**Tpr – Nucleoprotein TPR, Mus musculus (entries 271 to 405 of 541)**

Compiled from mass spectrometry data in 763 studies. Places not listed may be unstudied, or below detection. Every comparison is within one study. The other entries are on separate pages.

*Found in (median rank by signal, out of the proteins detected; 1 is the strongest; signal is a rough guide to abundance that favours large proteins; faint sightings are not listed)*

- Pfa1 embryonic fibroblasts — no. 1000 of 1900 (1 study)
- cortico-hippocampal neurons — no. 1400 of 3800 (1 study)
- medial prefrontal cortex — no. 1100 of 2400 (1 study)
- midbrain — no. 1600 of 5100 (1 study)
- aorta — no. 1500 of 4000 (4 studies, 850 to 1900)
- dentate gyrus — no. 1600 of 4700 (1 study)
- cultured hippocampal neurons — no. 1600 of 4400 (1 study)
- quadriceps muscle — no. 1500 of 4200 (2 studies, 1200 to 1900)
- calvaria — no. 1600 of 4600 (1 study)
- sperm — no. 1600 of 4200 (3 studies, 620 to 1700)
- brain — no. 1700 of 5100 (41 studies, middle half 780 to 2400)
- MII oocytes — no. 1800 of 5200 (2 studies, 1500 to 2100)
- oocytes — no. 1500 of 3600 (4 studies, 300 to 2400)
- embryo — no. 1800 of 5400 (2 studies, 190 to 3500)
- cerebral microvessels — no. 1200 of 2300 (1 study)
- C2C12 myotubes — no. 1500 of 3800 (3 studies, 1200 to 2500)
- cultured microglia — no. 2100 of 7000 (1 study)
- brainstem — no. 1800 of 5000 (2 studies, 1200 to 2300)
- tendon — no. 1400 of 3000 (2 studies, 1200 to 1700)
- retinal progenitor cells — no. 1800 of 4700 (1 study)
- monocytic MDSCs — no. 1100 of 1900 (1 study)
- kidney tubules — no. 2000 of 6100 (2 studies, 1700 to 2400)
- late 1-cell embryo — no. 1900 of 5200 (2 studies, 1700 to 2100)
- right atrium — no. 2000 of 5500 (2 studies, 980 to 2900)
- lymph node fibroblastic reticular cells — no. 1400 of 2800 (1 study)
- sciatic nerve — no. 2000 of 5500 (6 studies, 570 to 2600)
- left ventricle — no. 1900 of 4800 (5 studies, 1000 to 2600)
- left atrium — no. 1900 of 5300 (2 studies, 960 to 2900)
- 3T3-L1 adipocytes — no. 1500 of 3000 (1 study)
- calvarial osteoblasts — no. 2000 of 4800 (1 study)
- skeletal muscle — no. 1800 of 3800 (8 studies, middle half 1400 to 2100)
- cancer-associated fibroblasts — no. 2200 of 5500 (1 study)
- subcutaneous white adipose tissue — no. 2300 of 6100 (3 studies, 1800 to 3100)
- heart infarct border zone — no. 1600 of 2900 (1 study)
- cortex — no. 1700 of 3400 (2 studies, 1000 to 2400)
- aortic root — no. 1500 of 2400 (1 study)
- ventral tegmental area — no. 1700 of 3200 (1 study)
- mixed forebrain culture — no. 1800 of 3300 (1 study)
- kidney (Mus musculus with Mouse kidney parvovirus) — no. 1400 of 2100 (1 study)
- corpus callosum — no. 2200 of 5100 (2 studies, 2100 to 2400)
- gonadal white adipocytes — no. 2800 of 7600 (1 study)
- spinal cord — no. 1800 of 3300 (3 studies, 1600 to 2000)
- 1-cell embryo — no. 1600 of 2500 (1 study)
- granulosa cells — no. 1800 of 3200 (1 study)
- liver-recruited macrophages — no. 2200 of 4600 (1 study)
- right ventricle — no. 2300 of 4900 (3 studies, 1100 to 2500)
- muscle-tendon junction — no. 1900 of 3400 (1 study)
- hypothalamus — no. 2600 of 6200 (6 studies, 1600 to 3900)
- brown adipose tissue — no. 2300 of 4700 (7 studies, 180 to 2900)
- adipose tissue — no. 2800 of 6500 (1 study)
- skin — no. 1800 of 2700 (3 studies, 720 to 1900)
- rectus femoris muscle — no. 1900 of 2700 (1 study)
- tibialis anterior muscle — no. 2000 of 3000 (1 study)
- hippocampal neurons — no. 3200 of 7300 (2 studies, 3000 to 3400)
- nucleus accumbens — no. 3100 of 5400 (1 study)

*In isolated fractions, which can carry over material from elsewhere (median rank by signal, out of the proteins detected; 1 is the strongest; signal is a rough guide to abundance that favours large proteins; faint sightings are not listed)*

- liver, nucleus — no. 11 of 2800 (1 study)
- brain, nucleus — no. 30 of 3100 (1 study)
- early differentiated embryonic stem cells, chromatin — no. 38 of 4200 (1 study)
- liver, pericentric heterochromatin — no. 33 of 2100 (1 study)
- epiblast stem cells, chromatin — no. 48 of 4000 (1 study)
- C2C12 cells, nucleus — no. 73 of 5800 (1 study)
- brain, pericentric heterochromatin — no. 62 of 2800 (1 study)
- embryonic stem cells, nuclear extract — no. 78 of 3200 (2 studies, 39 to 120)
- embryonic stem cells, chromatin — no. 84 of 3400 (6 studies, 21 to 240)
- embryonic fibroblasts, chromatin gradient fraction 5 — no. 44 of 570 (1 study)
- pluripotent stem cells, chromatin — no. 140 of 5600 (1 study)
- prostate dorsolateral lobe, extracellular matrix — no. 72 of 1200 (1 study)
- forebrain excitatory neurons, nucleus — no. 110 of 2100 (1 study)
- pancreas, soluble fraction — no. 160 of 4000 (1 study)
- embryonic stem cells, nucleus — no. 170 of 4200 (3 studies, 22 to 290)
- Engelbreth-Holm-Swarm sarcoma, extracellular matrix — no. 110 of 1600 (1 study)
- iKras PDAC cells, RNA-bound proteins (OOPS interface) — no. 190 of 2200 (1 study)
- liver, post-nuclear supernatant — no. 250 of 3800 (1 study)
- retina outer nuclear layer, outer nuclear layer — no. 250 of 3200 (1 study)
- primary hepatocytes, insoluble fraction — no. 210 of 2200 (1 study)
- Matrigel, extracellular matrix — no. 100 of 460 (1 study)
- embryonic stem cells, cytosol — no. 290 of 3300 (1 study)
- embryonic fibroblasts, chromatin gradient fraction 4 — no. 240 of 1900 (1 study)
- RAW264.7 cells, phagosomes — no. 320 of 2800 (1 study)
- liver, nuclear extract — no. 550 of 6500 (1 study)
- cerebral cortex, synaptoneurosomes — no. 650 of 8600 (1 study)
- iKras PDAC cells, OOPS organic phase — no. 360 of 2600 (1 study)
- kidney, nuclear extract — no. 650 of 7200 (1 study)
- mesothelial cells, membranes — no. 620 of 6000 (1 study)
- pancreatic cancer cells, culture medium — no. 450 of 2800 (1 study)
- bone marrow, membranes — no. 810 of 8500 (1 study)
- retina photoreceptor segments, photoreceptor segments — no. 490 of 3000 (1 study)
- MH-S cells, extracellular vesicles — no. 600 of 4300 (1 study)
- hippocampus, cytosol — no. 820 of 7800 (1 study)
- hepatic stellate cells, membranes — no. 580 of 3900 (1 study)
- brown adipose tissue, mitochondria — no. 620 of 4300 (1 study)
- hepatic stellate cells, cytosol — no. 540 of 3100 (1 study)
- small intestinal epithelial cells, membranes — no. 790 of 6400 (1 study)
- cerebral cortex, cytosol — no. 920 of 8200 (1 study)
- cortical cultures, culture medium — no. 510 of 2500 (1 study)
- cortical cultures, culture medium (Mus musculus with Human alphaherpesvirus 1) — no. 520 of 2600 (1 study)
- primary hepatocytes, culture medium — no. 580 of 2900 (1 study)
- heart left ventricle, soluble fraction — no. 680 of 3800 (1 study)
- stem cells, chromatin — no. 730 of 4300 (1 study)
- induced regulatory T cells, cell surface — no. 570 of 2400 (1 study)
- gastrocnemius muscle, soluble fraction — no. 780 of 4300 (1 study)
- embryonic fibroblasts, chromatin gradient fraction 2 — no. 530 of 1900 (1 study)
- brain endothelial cells, culture medium — no. 570 of 2000 (1 study)
- lung, nuclear extract — no. 1100 of 7400 (1 study)
- hippocampus, synaptic membranes — no. 710 of 2900 (1 study)
- bone marrow-derived dendritic cells, phagosomes — no. 640 of 2300 (1 study)
- cerebellum, synaptic membranes — no. 800 of 3000 (1 study)
- brain endothelial cells, extracellular vesicles — no. 1100 of 4900 (1 study)
- embryonic stem cells, mitotic chromosomes — no. 860 of 3100 (1 study)
- spinal cord, insoluble fraction — no. 1000 of 3800 (1 study)
- heart, membranes — no. 1200 of 4900 (1 study)
- liver, cytoplasm — no. 1500 of 6600 (1 study)
- bone marrow, cytoplasm — no. 1800 of 7300 (1 study)

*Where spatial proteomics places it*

- nucleus, including nuclear pore complex — cortical neurons
- nucleus — liver

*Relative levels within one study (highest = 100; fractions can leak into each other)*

- blastocyst 100, morula 31, 8-cell embryo 7, metaphase II oocytes 4, down to germinal vesicle oocytes 1
- spleen 100, lung 66, cerebellum 55, telencephalon 50, down to heart 25
- blastocyst 100, morula 57, 8-cell embryo 50, 4-cell embryo 40, down to late 1-cell embryo 30
- microglia 100, BV-2 cells 28, cultured microglia 18
- fractions of neural stem cells: nucleus 100, whole 37, cytosol 20
- fractions of 4T1 cells: 2800 g pellet 100, large extracellular vesicles 90, small extracellular vesicles 56, blebbisomes 40, down to motile vesicles 29

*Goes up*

- trametinib plus nintedanib (7 days) vs untreated — secreted proteins in concentrated culture supernatant of mouse 9091 pancreatic cancer cells — 2.2-fold (n=3)
- anti-IgM (40 h) vs naive — B cells purified from lymph nodes of adult C57BL/6 mice — 1.5-fold (n=3)
- anti-IgM + anti-CD40 + IL-4 (40 h) vs naive — B cells purified from lymph nodes of adult C57BL/6 mice — 1.5-fold (n=3)
- blastocyst vs full-grown oocyte — blastocysts from C57BL/6J female x PWK/PhJ male mice, cultured in vitro from 8-cell embryos vs full-grown oocytes of C57BL/6J female mice — 5-fold (n=2)
- 12 weeks high-fat diet vs chow diet, in wild type — brown adipose tissue of mice — 1.7-fold (n=4)
- CYLD-deficient vs wild-type, day 4 of reprogramming — mouse embryonic fibroblasts and early iPSC colonies during reprogramming with Yamanaka factors — 1.7-fold (n=3)
- 8 weeks high-fat diet vs 8 weeks regular chow — epididymal visceral white adipose tissue of mice — 1.8-fold (n=5)
- 4 weeks high-fat diet then 4 weeks chow vs 8 weeks regular chow — epididymal visceral white adipose tissue of mice — 1.8-fold (n=5)
- Bud23 knockout (Mck-Cre) vs Cre-negative littermate control — hearts of 26-day-old Bud23 fl/fl mice — quantified only in Bud23 knockout (n=3)
- Ant1 knockout vs wild type — hearts of C57BL/6J mice — quantified only in Ant1 knockout (n=3)
- type 2 diabetes (DMSO vehicle) vs healthy control — hippocampus of adult mice — 2.4-fold (n=4)
- unilateral ureteral obstruction vs sham operation — kidney of adult mice — 7.5-fold (n=5)
- osmotic stress (sucrose 450 mosm/L, 24 h) vs control medium, both mock transfected — mouse embryonic fibroblast (MEF) cells — 1.5-fold (n=5)
- 8F mini-oocytes (day 21) vs in vivo fully grown oocytes — oocyte-like cells (mini-oocytes) induced in culture from mouse embryonic stem cells vs fully grown oocytes collected from ovaries of mice — 1.7-fold (n=3)